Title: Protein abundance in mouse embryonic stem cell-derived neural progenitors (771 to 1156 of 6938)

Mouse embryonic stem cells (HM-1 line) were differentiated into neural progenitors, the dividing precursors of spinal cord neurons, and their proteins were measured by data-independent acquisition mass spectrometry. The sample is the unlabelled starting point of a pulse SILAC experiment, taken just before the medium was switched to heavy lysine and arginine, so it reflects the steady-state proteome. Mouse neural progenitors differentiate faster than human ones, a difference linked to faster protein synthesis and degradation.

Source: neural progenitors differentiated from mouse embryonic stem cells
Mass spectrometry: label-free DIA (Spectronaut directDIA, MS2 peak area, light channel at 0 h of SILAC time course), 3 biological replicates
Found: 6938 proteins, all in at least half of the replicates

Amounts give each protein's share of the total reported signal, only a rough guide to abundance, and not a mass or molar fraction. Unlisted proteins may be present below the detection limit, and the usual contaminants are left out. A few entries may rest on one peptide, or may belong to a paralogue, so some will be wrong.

gene,name,share (ppm)
Tomm70,Mitochondrial import receptor subunit TOM70,230
Ssbp1,"Single-stranded DNA-binding protein, mitochondrial",230
Snw1,SNW domain-containing protein 1,230
Dpysl5,Dihydropyrimidinase-related protein 5,230
Capza1,F-actin-capping protein subunit alpha-1,230
Hells,Lymphocyte-specific helicase,230
Smarca4,SWI/SNF-related matrix-associated actin-dependent regulator of chromatin subfamily A member 4,230
Ctps1,CTP synthase 1,230
Actr1a,Alpha-centractin,230
Fyttd1,UAP56-interacting factor,230
Ddx42,ATP-dependent RNA helicase DDX42,230
Rps6ka3,Ribosomal protein S6 kinase alpha-3,230
Ezr,Ezrin,230
Vps29,Vacuolar protein sorting-associated protein 29,230
Sdhb,"Succinate dehydrogenase [ubiquinone] iron-sulfur subunit, mitochondrial",230
Trap1,"Heat shock protein 75 kDa, mitochondrial",230
Decr1,"2,4-dienoyl-CoA reductase [(3E)-enoyl-CoA-producing], mitochondrial",220
Rbx1,E3 ubiquitin-protein ligase RBX1,220
Flnc,Filamin-C,220
Snrpb2,U2 small nuclear ribonucleoprotein B'',220
Slc25a11,Mitochondrial 2-oxoglutarate/malate carrier protein,220
Pnn,Pinin,220
Tcof1,Treacle protein,220
Ddx6,Probable ATP-dependent RNA helicase DDX6,220
Drg2,Developmentally-regulated GTP-binding protein 2,220
Abcf2,ATP-binding cassette sub-family F member 2,220
Gnl3,Guanine nucleotide-binding protein-like 3,220
Acta1,"Actin, alpha skeletal muscle",220
Pin1,Peptidyl-prolyl cis-trans isomerase NIMA-interacting 1,220
Idh2,"Isocitrate dehydrogenase [NADP], mitochondrial",220
Eif5,Eukaryotic translation initiation factor 5,220
Arpc3,Actin-related protein 2/3 complex subunit 3,220
Pygm,"Glycogen phosphorylase, muscle form",220
Gsr,"Glutathione reductase, mitochondrial",220
Nop16,Nucleolar protein 16,220
Eif4g2,Eukaryotic translation initiation factor 4 gamma 2,220
Chchd3,MICOS complex subunit Mic19,220
Eif3m,Eukaryotic translation initiation factor 3 subunit M,220
Map1s,Microtubule-associated protein 1S,220
Sars1,"Serine--tRNA ligase, cytoplasmic",220
Rps29,Small ribosomal subunit protein uS14,220
Vrk1,Serine/threonine-protein kinase VRK1,220
Qars1,Glutamine--tRNA ligase,220
Ube2t,Ubiquitin-conjugating enzyme E2 T,220
Septin11,Septin-11,220
Cbr3,Carbonyl reductase [NADPH] 3,220
Crmp1,Dihydropyrimidinase-related protein 1,220
Glud1,"Glutamate dehydrogenase 1, mitochondrial",220
Trir,Telomerase RNA component interacting RNase,220
Dtymk,Thymidylate kinase,220
Atp2a2,Sarcoplasmic/endoplasmic reticulum calcium ATPase 2,220
Usp10,Ubiquitin carboxyl-terminal hydrolase 10,210
Prpf6,Pre-mRNA-processing factor 6,210
Cyp51a1,Lanosterol 14-alpha demethylase,210
Ppil1,Peptidyl-prolyl cis-trans isomerase-like 1,210
Peg10,Retrotransposon-derived protein PEG10,210
Suclg2,"Succinate--CoA ligase [GDP-forming] subunit beta, mitochondrial",210
Hmga2,High mobility group protein HMGI-C,210
Eny2,Transcription and mRNA export factor ENY2,210
Pum3,Pumilio homolog 3,210
Vat1,Synaptic vesicle membrane protein VAT-1 homolog,210
Tfrc,Transferrin receptor protein 1,210
Mars1,"Methionine--tRNA ligase, cytoplasmic",210
Coa3,"Cytochrome c oxidase assembly factor 3 homolog, mitochondrial",210
Psmd12,26S proteasome non-ATPase regulatory subunit 12,210
Mtrex,Exosome RNA helicase MTR4,210
Klhdc4,Kelch domain-containing protein 4,210
Rrm1,Ribonucleoside-diphosphate reductase large subunit,210
Nob1,RNA-binding protein NOB1,210
Rrs1,Ribosome biogenesis regulatory protein homolog,210
Gldc,"Glycine dehydrogenase (decarboxylating), mitochondrial",210
Actr2,Actin-related protein 2,210
Cfdp1,Craniofacial development protein 1,210
Carm1,Histone-arginine methyltransferase CARM1,210
Ap1b1,AP-1 complex subunit beta-1,210
Hadh,"Hydroxyacyl-coenzyme A dehydrogenase, mitochondrial",210
Ppp1cb,Serine/threonine-protein phosphatase PP1-beta catalytic subunit,210
Ebna1bp2,Probable rRNA-processing protein EBP2,210
Smc2,Structural maintenance of chromosomes protein 2,210
Hnrnpa0,Heterogeneous nuclear ribonucleoprotein A0,210
Cndp2,Cytosolic non-specific dipeptidase,210
Nucks1,Nuclear ubiquitous casein and cyclin-dependent kinase substrate 1,210
Hsd17b12,Very-long-chain 3-oxoacyl-CoA reductase,210
Rfc5,Replication factor C subunit 5,210
Slc16a1,Monocarboxylate transporter 1,210
Ddx27,Probable ATP-dependent RNA helicase DDX27,210
Upf1,Regulator of nonsense transcripts 1,210
Pfdn2,Prefoldin subunit 2,210
Nifk,MKI67 FHA domain-interacting nucleolar phosphoprotein,210
Akap12,A-kinase anchor protein 12,210
Ddx46,Probable ATP-dependent RNA helicase DDX46,210
Myg1,MYG1 exonuclease,200
Dnajc7,DnaJ homolog subfamily C member 7,200
Arl3,ADP-ribosylation factor-like protein 3,200
Sucla2,"Succinate--CoA ligase [ADP-forming] subunit beta, mitochondrial",200
Chlsn,Cholesin,200
Septin2,Septin-2,200
Dnm1l,Dynamin-1-like protein,200
Vapa,Vesicle-associated membrane protein-associated protein A,200
Slc2a3,"Solute carrier family 2, facilitated glucose transporter member 3",200
Larp1,La-related protein 1,200
Rnmt,mRNA cap guanine-N(7) methyltransferase,200
Ube2c,Ubiquitin-conjugating enzyme E2 C,200
Uqcrq,Cytochrome b-c1 complex subunit 8,200
Timm13,Mitochondrial import inner membrane translocase subunit Tim13,200
Ndufs1,"NADH-ubiquinone oxidoreductase 75 kDa subunit, mitochondrial",200
Psmd5,26S proteasome non-ATPase regulatory subunit 5,200
Ddx18,ATP-dependent RNA helicase DDX18,200
Ppm1g,Protein phosphatase 1G,200
Fam98b,Protein FAM98B,200
Ncapd2,Condensin complex subunit 1,200
Edc4,Enhancer of mRNA-decapping protein 4,200
Nudt5,ADP-sugar pyrophosphatase,200
Ddx47,Probable ATP-dependent RNA helicase DDX47,200
Ubfd1,Ubiquitin domain-containing protein UBFD1,200
Mtch2,Mitochondrial carrier homolog 2,200
Hmgb3,High mobility group protein B3,200
Rab14,Ras-related protein Rab-14,200
Ythdf3,YTH domain-containing family protein 3,200
Rrp9,U3 small nucleolar RNA-interacting protein 2,200
Rtcb,RNA-splicing ligase RtcB homolog,200
Tma7,Translation machinery-associated protein 7,200
Spag7,Sperm-associated antigen 7,200
Ubqln2,Ubiquilin-2,200
Dctpp1,dCTP pyrophosphatase 1,200
Bag6,Large proline-rich protein BAG6,200
Krt8,"Keratin, type II cytoskeletal 8",200
Vcl,Vinculin,200
Cnot1,CCR4-NOT transcription complex subunit 1,200
Rab2a,Ras-related protein Rab-2A,200
Copb1,Coatomer subunit beta,200
Gpd2,"Glycerol-3-phosphate dehydrogenase, mitochondrial",200
Smc1a,Structural maintenance of chromosomes protein 1A,200
Mdk,Midkine,200
Ciapin1,Anamorsin,200
Lrrc40,Leucine-rich repeat-containing protein 40,190
Basp1,Brain acid soluble protein 1,190
Uchl5,Ubiquitin carboxyl-terminal hydrolase isozyme L5,190
Polr3k,DNA-directed RNA polymerase III subunit RPC10,190
Nup133,Nuclear pore complex protein Nup133,190
Ptbp2,Polypyrimidine tract-binding protein 2,190
Nras,GTPase NRas,190
Gemin5,Gem-associated protein 5,190
Qtrt1,Queuine tRNA-ribosyltransferase catalytic subunit 1,190
Rab5c,Ras-related protein Rab-5C,190
Ptrh2,"Peptidyl-tRNA hydrolase 2, mitochondrial",190
Atp5pd,"ATP synthase peripheral stalk subunit d, mitochondrial",190
Snrpd1,Small nuclear ribonucleoprotein Sm D1,190
Ubtf,Nucleolar transcription factor 1,190
Eif2s3x,"Eukaryotic translation initiation factor 2 subunit 3, X-linked",190
Sephs1,"Selenide, water dikinase 1",190
Dbnl,Drebrin-like protein,190
Tia1,Cytotoxic granule associated RNA binding protein TIA1,190
Nmt1,Glycylpeptide N-tetradecanoyltransferase 1,190
Prpsap2,Phosphoribosyl pyrophosphate synthase-associated protein 2,190
Ik,Protein Red,190
Cdk2,Cyclin-dependent kinase 2,190
Eno3,Beta-enolase,190
Atxn2l,Ataxin-2-like protein,190
Thumpd1,THUMP domain-containing protein 1,190
Npepps,Puromycin-sensitive aminopeptidase,190
Ttll12,Tubulin--tyrosine ligase-like protein 12,190
Xpo5,Exportin-5,190
Farsa,Phenylalanine--tRNA ligase alpha subunit,190
Rrp12,RRP12-like protein,190
Xrcc6,X-ray repair cross-complementing protein 6,190
Dync1i2,Cytoplasmic dynein 1 intermediate chain 2,190
Pfdn5,Prefoldin subunit 5,190
Sbds,Ribosome maturation protein SBDS,190
Cul3,Cullin-3,190
Jpt1,Jupiter microtubule associated homolog 1,190
Rbm14,RNA-binding protein 14,190
Sh3gl1,Endophilin-A2,190
Vps4b,Vacuolar protein sorting-associated protein 4B,190
Sptbn1,"Spectrin beta chain, non-erythrocytic 1",190
Pdcd11,Protein RRP5 homolog,190
Uqcr10,Cytochrome b-c1 complex subunit 9,190
Kif11,Kinesin-like protein KIF11,190
Ecd,Protein ecdysoneless homolog,190
Lin7c,Protein lin-7 homolog C,190
Cdc34,Ubiquitin-conjugating enzyme E2 R1,190
Pak2,Serine/threonine-protein kinase PAK 2,190
Prrc2c,Protein PRRC2C,180
Aacs,Acetoacetyl-CoA synthetase,180
Cbr1,Carbonyl reductase [NADPH] 1,180
Tubb6,Tubulin beta-6 chain,180
Dctn2,Dynactin subunit 2,180
Grb2,Growth factor receptor-bound protein 2,180
Macroh2a2,Core histone macro-H2A.2,180
Slc7a5,Large neutral amino acids transporter small subunit 1,180
Coro1c,Coronin-1C,180
Msi2,RNA-binding protein Musashi homolog 2,180
Sec11a,Signal peptidase complex catalytic subunit SEC11A,180
Polr2e,"DNA-directed RNA polymerases I, II, and III subunit RPABC1",180
Prim2,DNA primase large subunit,180
Sf1,Splicing factor 1,180
Atp1a2,Sodium/potassium-transporting ATPase subunit alpha-2,180
Eif2b5,Translation initiation factor eIF2B subunit epsilon,180
Pygb,"Glycogen phosphorylase, brain form",180
Tpp2,Tripeptidyl-peptidase 2,180
Rbm17,Splicing factor 45,180
Napa,Alpha-soluble NSF attachment protein,180
Lss,Lanosterol synthase,180
Anxa5,Annexin A5,180
Prkar2b,cAMP-dependent protein kinase type II-beta regulatory subunit,180
Pcbp4,Poly(rC)-binding protein 4,180
Safb2,Scaffold attachment factor B2,180
Cenpv,Centromere protein V,180
Ide,Insulin-degrading enzyme,180
Pgam5,"Serine/threonine-protein phosphatase PGAM5, mitochondrial",180
Fkbp1a,Peptidyl-prolyl cis-trans isomerase FKBP1A,180
Esd,S-formylglutathione hydrolase,180
Hpf1,Histone PARylation factor 1,180
Hspa14,Heat shock 70 kDa protein 14,180
Mki67,Proliferation marker protein Ki-67,180
Znf207,BUB3-interacting and GLEBS motif-containing protein ZNF207,180
Pfdn1,Prefoldin subunit 1,180
Prpf31,U4/U6 small nuclear ribonucleoprotein Prp31,180
Larp4,La-related protein 4,180
Cars1,"Cysteine--tRNA ligase, cytoplasmic",180
Pdk3,"[Pyruvate dehydrogenase (acetyl-transferring)] kinase isozyme 3, mitochondrial",180
Hsd17b4,Peroxisomal multifunctional enzyme type 2,180
Xpnpep1,Xaa-Pro aminopeptidase 1,180
Ftl1,Ferritin light chain 1,180
Pgrmc1,Membrane-associated progesterone receptor component 1,180
Tbcb,Tubulin-folding cofactor B,170
Csnk2a1,Casein kinase II subunit alpha,170
Uchl1,Ubiquitin carboxyl-terminal hydrolase isozyme L1,170
Stt3a,Dolichyl-diphosphooligosaccharide--protein glycosyltransferase subunit STT3A,170
Cops6,COP9 signalosome complex subunit 6,170
Sesn2,Sestrin-2,170
Lonp1,"Lon protease homolog, mitochondrial",170
Pdcd4,Programmed cell death protein 4,170
Ctnnd1,Catenin delta-1,170
Gmfb,Glia maturation factor beta,170
Dis3,Exosome complex exonuclease RRP44,170
Ccdc124,Coiled-coil domain-containing protein 124,170
Isyna1,Inositol-3-phosphate synthase 1,170
Pold1,DNA polymerase delta catalytic subunit,170
Prpf40a,Pre-mRNA-processing factor 40 homolog A,170
Sec61a1,Protein transport protein Sec61 subunit alpha isoform 1,170
Etfa,"Electron transfer flavoprotein subunit alpha, mitochondrial",170
Arpc2,Actin-related protein 2/3 complex subunit 2,170
Txndc12,Thioredoxin domain-containing protein 12,170
Slc25a13,"Electrogenic aspartate/glutamate antiporter SLC25A13, mitochondrial",170
Cox5a,"Cytochrome c oxidase subunit 5A, mitochondrial",170
Cdk9,Cyclin-dependent kinase 9,170
Nipsnap1,Protein NipSnap homolog 1,170
Gspt2,Eukaryotic peptide chain release factor GTP-binding subunit ERF3B,170
Nup155,Nuclear pore complex protein Nup155,170
Tpm1,Tropomyosin alpha-1 chain,170
Hdlbp,Vigilin,170
Cwc15,Spliceosome-associated protein CWC15 homolog,170
Hk2,Hexokinase-2,170
Ndufa4,Cytochrome c oxidase subunit NDUFA4,170
Ap1g1,AP-1 complex subunit gamma-1,170
Ddah2,Putative hydrolase DDAH2,170
Mt1,Metallothionein-1,170
Lypla1,Acyl-protein thioesterase 1,170
Copz1,Coatomer subunit zeta-1,170
Adi1,Acireductone dioxygenase,170
Pgrmc2,Membrane-associated progesterone receptor component 2,170
Nudt21,Cleavage and polyadenylation specificity factor subunit 5,170
Naa50,N-alpha-acetyltransferase 50,170
Wdr77,Methylosome protein WDR77,170
Igbp1,Immunoglobulin-binding protein 1,170
Pdcd5,Programmed cell death protein 5,170
Btf3l4,Transcription factor BTF3 homolog 4,170
Srrm1,Serine/arginine repetitive matrix protein 1,170
Rab6b,Ras-related protein Rab-6B,170
Tnpo2,Transportin-2,170
Wdr1,WD repeat-containing protein 1,170
Polr2b,DNA-directed RNA polymerase II subunit RPB2,170
Wars1,"Tryptophan--tRNA ligase, cytoplasmic",170
Mtdh,Protein LYRIC,170
Eif2a,Eukaryotic translation initiation factor 2A,170
Fam162a,Protein FAM162A,170
Psme1,Proteasome activator complex subunit 1,170
Itga6,Integrin alpha-6,160
Numa1,Nuclear mitotic apparatus protein 1,160
Cops4,COP9 signalosome complex subunit 4,160
Usp7,Ubiquitin carboxyl-terminal hydrolase 7,160
Rbm12,RNA-binding protein 12,160
Dpysl3,Dihydropyrimidinase-related protein 3,160
Sh3bgrl3,SH3 domain-binding glutamic acid-rich-like protein 3,160
Map1lc3b,Microtubule-associated protein 1 light chain 3 beta,160
Pelp1,"Proline-, glutamic acid- and leucine-rich protein 1",160
Thop1,Thimet oligopeptidase,160
Tomm34,Mitochondrial import receptor subunit TOM34,160
Atad3a,ATPase family AAA domain-containing protein 3A,160
Oxsr1,Serine/threonine-protein kinase OSR1,160
Cops8,COP9 signalosome complex subunit 8,160
Snx1,Sorting nexin-1,160
Cstf2,Cleavage stimulation factor subunit 2,160
Spats2,Spermatogenesis-associated serine-rich protein 2,160
Srsf5,Serine/arginine-rich splicing factor 5,160
Nup98,Nuclear pore complex protein Nup98-Nup96,160
Sart3,"Spliceosome associated factor 3, U4/U6 recycling protein",160
Polr2c,DNA-directed RNA polymerase II subunit RPB3,160
Kif2a,Kinesin-like protein KIF2A,160
Lta4h,Leukotriene A-4 hydrolase,160
Cdc73,Parafibromin,160
Cnn2,Calponin-2,160
Ube2z,Ubiquitin-conjugating enzyme E2 Z,160
Ppih,Peptidyl-prolyl cis-trans isomerase H,160
Exosc10,Exosome complex component 10,160
Mlec,Malectin,160
Ccar1,Cell division cycle and apoptosis regulator protein 1,160
Map2k1,Dual specificity mitogen-activated protein kinase kinase 1,160
Ranbp2,E3 SUMO-protein ligase RanBP2,160
Mta1,Metastasis-associated protein MTA1,160
Faf1,FAS-associated factor 1,160
Baz1b,Tyrosine-protein kinase BAZ1B,160
Nsf,Vesicle-fusing ATPase,160
Mt2,Metallothionein-2,160
Cpne1,Copine-1,160
Noc2l,Nucleolar complex protein 2 homolog,160
Zc3h15,Zinc finger CCCH domain-containing protein 15,160
Aimp1,Aminoacyl tRNA synthase complex-interacting multifunctional protein 1,160
Poldip3,Polymerase delta-interacting protein 3,160
Dcakd,Dephospho-CoA kinase domain-containing protein,160
Txndc5,Thioredoxin domain-containing protein 5,160
Prpf3,U4/U6 small nuclear ribonucleoprotein Prp3,160
Polr2h,"DNA-directed RNA polymerases I, II, and III subunit RPABC3",160
Glg1,Golgi apparatus protein 1,160
Timm44,Mitochondrial import inner membrane translocase subunit TIM44,160
Usp39,Ubiquitin carboxyl-terminal hydrolase 39,160
Elp2,Elongator complex protein 2,160
Grwd1,Glutamate-rich WD repeat-containing protein 1,160
Cox6b1,Cytochrome c oxidase subunit 6B1,160
Pwp1,Periodic tryptophan protein 1 homolog,160
Clic4,Chloride intracellular channel protein 4,160
Pspc1,Paraspeckle component 1,160
Cul4b,Cullin-4B,160
Dync1li1,Cytoplasmic dynein 1 light intermediate chain 1,160
Strbp,Spermatid perinuclear RNA-binding protein,160
Rrp1,Ribosomal RNA processing protein 1 homolog A,160
Smc3,Structural maintenance of chromosomes protein 3,160
Otub1,Ubiquitin thioesterase OTUB1,160
Safb,Scaffold attachment factor B1,160
Lasp1,LIM and SH3 domain protein 1,160
Map4k4,Mitogen-activated protein kinase kinase kinase kinase 4,160
Dnajc2,DnaJ homolog subfamily C member 2,160
Cherp,Calcium homeostasis endoplasmic reticulum protein,160
Nle1,Notchless protein homolog 1,160
Wbp11,WW domain-binding protein 11,160
Nedd8,Ubiquitin-like protein NEDD8,160
Polr2a,DNA-directed RNA polymerase II subunit RPB1,160
Denr,Density-regulated protein,160
Rpa2,Replication protein A 32 kDa subunit,150
Arf5,ADP-ribosylation factor 5,150
Bax,Apoptosis regulator BAX,150
Mapk3,Mitogen-activated protein kinase 3,150
Timm50,Mitochondrial import inner membrane translocase subunit TIM50,150
Dnttip2,Deoxynucleotidyltransferase terminal-interacting protein 2,150
Samhd1,Deoxynucleoside triphosphate triphosphohydrolase SAMHD1,150
Tmx1,Thioredoxin-related transmembrane protein 1,150
Pak1ip1,p21-activated protein kinase-interacting protein 1,150
Znf706,Zinc finger protein 706,150
Snrnp40,U5 small nuclear ribonucleoprotein 40 kDa protein,150
Cdc23,Cell division cycle protein 23 homolog,150
Dpf2,Zinc finger protein ubi-d4,150
Hnrnpul2,Heterogeneous nuclear ribonucleoprotein U-like protein 2,150
Psmd9,26S proteasome non-ATPase regulatory subunit 9,150
Ubl4a,Ubiquitin-like protein 4A,150
Csnk2a2ip,Casein kinase II subunit alpha'-interacting protein,150
Plpbp,Pyridoxal phosphate homeostasis protein,150
Sec61g,Protein transport protein Sec61 subunit gamma,150
Adprh,ADP-ribosylhydrolase ARH1,150
Cul7,Cullin-7,150
Mov10,Putative helicase MOV-10,150
Rcn1,Reticulocalbin-1,150
Uap1l1,UDP-N-acetylhexosamine pyrophosphorylase-like protein 1,150
Ndufv1,"NADH dehydrogenase [ubiquinone] flavoprotein 1, mitochondrial",150
Npl,N-acetylneuraminate lyase,150
Ykt6,Synaptobrevin homolog YKT6,150
Cycs,"Cytochrome c, somatic",150
Luc7l,Putative RNA-binding protein Luc7-like 1,150
Gtf2e2,General transcription factor IIE subunit 2,150
Chd1,Chromodomain-helicase-DNA-binding protein 1,150
Vapb,Vesicle-associated membrane protein-associated protein B,150
Krt18,"Keratin, type I cytoskeletal 18",150
Cops2,COP9 signalosome complex subunit 2,150
Aco1,Cytoplasmic aconitate hydratase,150
Wdr3,WD repeat-containing protein 3,150
Lrrc47,Leucine-rich repeat-containing protein 47,150